**VASN (Uncharacterized protein), Bos taurus**

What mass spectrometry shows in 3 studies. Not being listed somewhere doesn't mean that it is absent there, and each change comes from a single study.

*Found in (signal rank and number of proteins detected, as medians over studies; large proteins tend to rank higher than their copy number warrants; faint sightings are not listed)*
* myoblasts  rank 1700 of 4800 (1 study)
* kidney  rank 3400 of 5200 (1 study)

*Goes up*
* TNFα/IL-6/sIL-6R cytokines vs untreated, in culture medium of knee articular cartilage explants from 1-2-week-old calves: 2.5-fold (n=3)
* injury plus cytokines vs untreated, in culture medium of knee articular cartilage explants from 1-2-week-old calves: 5.3-fold (n=3)

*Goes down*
* dexamethasone vs none, both with injury plus cytokines, in culture medium of knee articular cartilage explants from 1-2-week-old calves: 2.5-fold (n=3)
* conventional differentiation medium vs undifferentiated myoblasts in myoblast medium, in primary bovine myoblast lines derived from skeletal muscle and expanded in culture: 1.6-fold (n=2)